Title: 26S proteasome non-ATPase regulatory subunit 1 (I79_024971), Cricetulus griseus

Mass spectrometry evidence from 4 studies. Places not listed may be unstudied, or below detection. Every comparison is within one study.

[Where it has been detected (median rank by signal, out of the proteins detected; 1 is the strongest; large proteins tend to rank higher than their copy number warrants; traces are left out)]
CHO-K1 cells — #560 of 4400 (3 studies, 290 to 1100)
CHO-K1GS cells — #1100 of 4700 (1 study)

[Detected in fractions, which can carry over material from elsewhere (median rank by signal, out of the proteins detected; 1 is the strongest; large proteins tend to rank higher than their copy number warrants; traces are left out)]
CHO cells, subcellular fractions pooled — #1100 of 4600 (1 study)